== BP2093 (Enoyl-CoA hydratase/isomerase-like protein), Bordetella pertussis ==

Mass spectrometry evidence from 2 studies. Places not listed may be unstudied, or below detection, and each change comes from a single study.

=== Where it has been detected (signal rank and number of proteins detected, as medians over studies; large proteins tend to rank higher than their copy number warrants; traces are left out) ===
- cultured cells [no. 1500 of 2300 (1 study)]

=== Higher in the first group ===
- hfq deletion vs wild type, both in iron-replete medium, in Bordetella pertussis Tohama I cultured in Steiner-Scholte medium: 6.8× (n=4)
- hfq deletion vs wild type, both in iron-depleted medium, in Bordetella pertussis Tohama I cultured in Steiner-Scholte medium: 18× (n=4)
- iron-depleted vs iron-replete medium, hfq mutant, in Bordetella pertussis Tohama I cultured in Steiner-Scholte medium: 2.1× (n=4)